## Caenorhabditis elegans hira-1, Protein HIRA

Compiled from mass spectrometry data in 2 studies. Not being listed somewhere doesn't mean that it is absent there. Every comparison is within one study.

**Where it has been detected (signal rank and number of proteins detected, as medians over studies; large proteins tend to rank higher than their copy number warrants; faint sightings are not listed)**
• young adult	no. 3800 of 5400 (1 study)

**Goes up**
• cisplatin (300 ug/ml, 6 h) vs untreated, in sek-1 mutants, in 1-day-old adult Caenorhabditis elegans sek-1 mutant worms: 1.3× (n=4)

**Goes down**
• tif-1A RNAi vs control RNAi at adult day 12, in whole adult Caenorhabditis elegans worms fed E. coli HT115: 1.7× (n=5)